# MYH13 Myosin-13, Homo sapiens [Q9UKX3]

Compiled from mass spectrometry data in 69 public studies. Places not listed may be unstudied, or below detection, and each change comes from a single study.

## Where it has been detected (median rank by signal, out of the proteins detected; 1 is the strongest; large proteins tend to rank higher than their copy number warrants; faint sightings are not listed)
  type 2 skeletal muscle fibers [rank 43 of 1900 (1 study)]
  cardiac organoids [rank 96 of 5200 (2 studies, 65 to 130)]
  myocardium [rank 80 of 2800 (1 study)]
  appendix [rank 80 of 2000 (1 study)]
  decidua [rank 100 of 1900 (1 study)]
  cardiac microtissue [rank 140 of 3300 (1 study)]
  right atrial appendage [rank 150 of 3900 (1 study)]
  tonsil [rank 130 of 2200 (1 study)]
  type 1 skeletal muscle fibers [rank 120 of 1900 (1 study)]
  left ventricle myocardium [rank 160 of 2800 (1 study)]
  skeletal muscle [rank 130 of 1900 (11 studies, middle half 90 to 390)]
  soleus muscle [rank 230 of 4700 (2 studies, 120 to 350)]
  anus [rank 190 of 2600 (1 study)]
  heart [rank 250 of 2800 (3 studies, 54 to 260)]
  left ventricle [rank 400 of 4700 (4 studies, 95 to 800)]
  skeletal muscle fibers [rank 300 of 2200 (7 studies, 120 to 1200)]
  thyroid [rank 470 of 2000 (2 studies, 400 to 550)]
  heart left ventricle [rank 800 of 5500 (3 studies, 760 to 2700)]
  seminal vesicle [rank 510 of 1800 (1 study)]
  left atrium [rank 880 of 5300 (1 study)]
  muscle-tendon tissue [rank 720 of 3000 (1 study)]
  testis [rank 610 of 2000 (1 study)]
  left atrial appendage [rank 740 of 2200 (1 study)]
  SeAx cells [rank 1000 of 3500 (1 study)]
  myotubes [rank 1200 of 4800 (1 study)]
  chorionic villi [rank 790 of 1500 (1 study)]
  CD8+ T cells [rank 950 of 2100 (1 study)]
  hCMEC/D3 cells [rank 1200 of 3200 (1 study)]
  occipital artery [rank 1500 of 4200 (1 study)]
  right atrium [rank 1800 of 5200 (2 studies, 1400 to 2200)]
  B cells [rank 1100 of 2000 (1 study)]
  naive B cells [rank 1100 of 1800 (1 study)]
  temporal artery [rank 1800 of 4200 (1 study)]
  iPSC-derived cardiomyocytes [rank 2200 of 6000 (3 studies, 650 to 7000)]
  prostate cancer organoids [rank 2600 of 7100 (1 study)]
  stem cell-derived cardiomyocyte aggregates [rank 2000 of 4000 (1 study)]
  esophagus [rank 1900 of 3400 (1 study)]
  HCT116 cells [rank 3100 of 6700 (3 studies, 2300 to 6900)]
  oral squamous cell carcinoma [rank 2800 of 4600 (1 study)]
  A431 cells [rank 2800 of 4400 (1 study)]
  A549-ACE2 cells (Homo sapiens with Severe acute respiratory syndrome coronavirus 2) [rank 3300 of 5700 (2 studies, 3000 to 3500)]
  A673 cells [rank 3500 of 6300 (1 study)]
  A549-ACE2 cells [rank 3300 of 5700 (2 studies, 3100 to 3600)]
  mesenchymal stem cells [rank 3800 of 6300 (1 study)]
  skull [rank 3500 of 5100 (1 study)]
  CD34+ hematopoietic stem/progenitor cells [rank 4100 of 7000 (1 study)]
  U2OS cells [rank 4200 of 6700 (1 study)]
  medulloblastoma [rank 4800 of 8200 (1 study)]
  medulloblastoma tumor [rank 4800 of 8300 (1 study)]

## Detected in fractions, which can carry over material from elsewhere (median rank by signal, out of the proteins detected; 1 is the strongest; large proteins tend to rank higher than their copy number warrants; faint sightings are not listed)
  skeletal muscle, mitochondria-enriched fraction [rank 45 of 1100 (1 study)]
  PLB-985 cells, extracellular vesicles (Homo sapiens with Aspergillus fumigatus) [rank 260 of 1500 (1 study)]
  HEK293 cells, culture medium [rank 730 of 2500 (1 study)]

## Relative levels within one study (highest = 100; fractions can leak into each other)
  fractions of neural stem cells: nucleus 100, cytosol 64, whole 45

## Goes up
  aortic valve stenosis vs mitral valve regurgitation [left ventricular myocardial tissue of human adults]: 2× (n=17)

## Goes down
  Barrett's esophagus vs normal esophagus [esophageal biopsies from humans]: 3.3× (n=5)
  IGF1 supplementation vs none, day 3 of differentiation [primary human myotubes differentiated in culture from skeletal muscle myoblasts in serum-free medium]: 1.8× (n=4)
  IGF1 supplementation vs none, day 5 of differentiation [primary human myotubes differentiated in culture from skeletal muscle myoblasts in serum-free medium]: 1.6× (n=4)
  IGF1 supplementation vs none, day 8 of differentiation [primary human myotubes differentiated in culture from skeletal muscle myoblasts in serum-free medium]: 2.2× (n=4)

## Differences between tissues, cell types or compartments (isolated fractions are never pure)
  nucleus vs whole cell input [human neural stem cells]: 1.9× higher (n=4)
  type II vs type I fibers, before training [Homo sapiens skeletal muscle]: 3.2× lower (n=12)
  type II vs type I fibers, before training [Homo sapiens skeletal muscle]: 2.6× lower (n=12)
  type 2 vs type 1 fibres, before training [Homo sapiens]: 2.4× higher (n=5)